PI 18:1_22:6

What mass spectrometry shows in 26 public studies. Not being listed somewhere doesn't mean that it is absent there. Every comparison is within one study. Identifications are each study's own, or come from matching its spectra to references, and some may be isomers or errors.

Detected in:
  liver (Mus musculus) [3 studies]
  ear skin (Mus musculus) [2 studies]
  basal ganglia (Mus musculus) [2 studies]
  cerebellum (Mus musculus) [2 studies]
  cerebral cortex (Mus musculus) [2 studies]
  hippocampus (Mus musculus) [2 studies]
  hypothalamus (Mus musculus) [2 studies]
  medulla (Mus musculus) [2 studies]
  midbrain (Mus musculus) [2 studies]
  olfactory bulb (Mus musculus) [2 studies]
  pons (Mus musculus) [2 studies]
  thalamus (Mus musculus) [2 studies]
  blood plasma (Rattus norvegicus) [2 studies]
  1771 cells (Canis lupus familiaris) [1 study]
  17CM98 cells (Canis lupus familiaris) [1 study]
  Abram cells (Canis lupus familiaris) [1 study]
  Angus cells (Canis lupus familiaris) [1 study]
  Bliley cells (Canis lupus familiaris) [1 study]
  C2 cells (Canis lupus familiaris) [1 study]
  CML10C2 cells (Canis lupus familiaris) [1 study]
  CML6M cells (Canis lupus familiaris) [1 study]
  CMT12 cells (Canis lupus familiaris) [1 study]
  CMT27 cells (Canis lupus familiaris) [1 study]
  CTAC cells (Canis lupus familiaris) [1 study]
  Cindy-HSA cells (Canis lupus familiaris) [1 study]
  D17 cells (Canis lupus familiaris) [1 study]
  DH82 cells (Canis lupus familiaris) [1 study]
  Den-HSA cells (Canis lupus familiaris) [1 study]
  Gracie cells (Canis lupus familiaris) [1 study]
  HMPOS cells (Canis lupus familiaris) [1 study]
  Jones cells (Canis lupus familiaris) [1 study]
  Kinsey cells (Canis lupus familiaris) [1 study]
  McKinley cells (Canis lupus familiaris) [1 study]
  Moresco cells (Canis lupus familiaris) [1 study]
  Nike cells (Canis lupus familiaris) [1 study]
  OS24 cells (Canis lupus familiaris) [1 study]
  OSA8 cells (Canis lupus familiaris) [1 study]
  PARKS cells (Canis lupus familiaris) [1 study]
  SB cells (Canis lupus familiaris) [1 study]
  STSA-1 cells (Canis lupus familiaris) [1 study]
  Tyler1 cells (Canis lupus familiaris) [1 study]
  Tyler2 cells (Canis lupus familiaris) [1 study]
  Yamane cells (Canis lupus familiaris) [1 study]
  skeletal muscle (Danio rerio) [1 study]
  HEK293 cells (Homo sapiens) [1 study]
  A375 cells (Homo sapiens) [1 study]
  A549 cells (Homo sapiens) [1 study]
  A549 cells (Homo sapiens with Rickettsia parkeri) [1 study]
  hippocampus (Homo sapiens) [1 study]
  left ventricle (Homo sapiens) [1 study]
  MDA-MB-231 cells (Homo sapiens) [1 study]
  MIA PaCa-2 cells (Homo sapiens) [1 study]
  Hep3B cells (Homo sapiens) [1 study]
  RCC4 cells (Homo sapiens) [1 study]
  heart (Mus musculus) [1 study]
  adrenal gland (Mus musculus) [1 study]
  brain (Mus musculus) [1 study]
  brown adipose tissue (Mus musculus) [1 study]
  kidney (Mus musculus) [1 study]
  skeletal muscle (Mus musculus) [1 study]
  small intestine (Mus musculus) [1 study]
  testis (Mus musculus) [1 study]
  white adipose tissue (Mus musculus) [1 study]
  lung airways (Mus musculus) [1 study]
  blood plasma (Mus musculus) [1 study]
  KPC cells (Mus musculus) [1 study]
  liver tumor (Mus musculus) [1 study]
  CD8+ T cells (Mus musculus) [1 study]
  cerebrum (Mus musculus) [1 study]
  spinal cord (Mus musculus) [1 study]
  bone marrow-derived macrophages (Mus musculus) [1 study]
  optic tectum (Xenopus laevis) [1 study]

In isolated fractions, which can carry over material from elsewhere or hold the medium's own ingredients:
  heart, mitochondria (Mus musculus) [1 study]

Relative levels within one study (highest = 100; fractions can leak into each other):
  Mus musculus: olfactory bulb 100, cerebellum 96, cerebral cortex 74, hippocampus 65, down to basal ganglia 39

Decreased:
  human A375 melanoma cells; ranolazine vs no ranolazine, in vemurafenib-resistant cells: 1.6× (n=4)
  blood plasma of male C57BL/6 mice; high-fat diet for 10 weeks vs chow diet, both in adult mice: 2.2× (n=10)

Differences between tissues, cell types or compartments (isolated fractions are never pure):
  Mus musculus; cerebellum vs cerebral cortex, both 16 weeks old: 2.9× higher (n=16)